Title: NVIE_003330, Putative streptogramin lyase in Nitrososphaera viennensis

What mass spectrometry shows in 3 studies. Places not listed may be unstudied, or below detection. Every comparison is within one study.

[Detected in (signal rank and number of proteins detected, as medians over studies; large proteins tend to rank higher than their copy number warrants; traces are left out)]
cultured cells — no. 190 of 1100 (2 studies, 170 to 210)

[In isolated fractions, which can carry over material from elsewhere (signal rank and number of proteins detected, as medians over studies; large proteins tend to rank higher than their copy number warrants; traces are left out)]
cultured cells, membranes — no. 89 of 530 (1 study)

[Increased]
0.1 mM vs 2 mM inorganic carbon, with catalase [Nitrososphaera viennensis strain EN76 cultures]: 1.5× (n=9)